**E2 ubiquitin-conjugating enzyme (UBE2K), Felis catus**

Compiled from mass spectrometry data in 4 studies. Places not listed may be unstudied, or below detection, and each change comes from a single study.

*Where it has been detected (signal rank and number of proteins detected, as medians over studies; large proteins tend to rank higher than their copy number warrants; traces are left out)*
* connective tissue: #890 of 1800 (1 study)
* brain: #780 of 1300 (1 study)
* skeletal muscle: #1200 of 2100 (1 study)
* renal cortex: #1400 of 2600 (1 study)
* oocytes: #1800 of 3200 (1 study)